# Targeted GC-MS metabolite panel of cultured Symbiodinium microadriaticum (coral endosymbiont) cells

Symbiodinium microadriaticum is a dinoflagellate in the family Symbiodiniaceae that forms symbioses with reef corals and can be grown free-living. Cells from an untreated culture in artificial seawater with F/2 medium were pelleted and measured with a targeted GC-MS panel of organic acids, sugars, amino acids and fatty acids. The untreated cultures retain their associated bacterial community.

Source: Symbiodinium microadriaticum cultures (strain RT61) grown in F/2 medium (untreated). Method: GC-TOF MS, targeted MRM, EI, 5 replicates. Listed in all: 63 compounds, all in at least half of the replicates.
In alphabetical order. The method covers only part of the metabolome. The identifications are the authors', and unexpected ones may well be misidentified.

  2-Hydroxybutyric acid
  3-Hydroxybutyric acid
  Acetoacetic acid
  Adipic acid
  Alanine
  Arachidonic acid
  Aspartic acid
  beta-Alanine
  Capric acid
  Caprylic acid
  Cholesterol
  cis-Aconitic acid
  Citramalic acid
  Citric acid
  Cysteine
  Elaidic acid
  EPA
  Fructose 1-phosphate
  Fumaric acid
  GABA
  Galactitol
  Galactose
  Galacturonic acid
  Gluconic acid
  Glucose
  Glucose 6-phosphate
  Glucuronic acid
  Glutamic acid
  Glutamine
  Glutaric acid
  Glyceric acid
  Glycerol
  Glycine
  Glycolic acid
  Heptadecanoic acid
  Indoleacetic acid
  Itaconic acid
  Lauric acid
  Malic acid
  Malonic acid
  Maltose
  Mannose
  Mannose 6-phosphate
  Methylsuccinic acid
  myo-Inositol
  Myristic acid
  Nicotinic acid
  Oleic acid
  Oxalic acid
  Palmitic acid
  Palmitoleic acid
  Pantothenic acid
  Phosphoric acid
  Pyroglutamic acid
  Retinol
  Stearic acid
  Succinic acid
  Threonic acid
  Trehalose
  Tryptophan
  Turanose
  Urea
  Xylose

The panel includes the auxin indole-3-acetic acid and its precursor tryptophan, alongside TCA-cycle intermediates, sugars and fatty acids. The pellet includes any associated bacteria, so some metabolites may be partly bacterial in origin.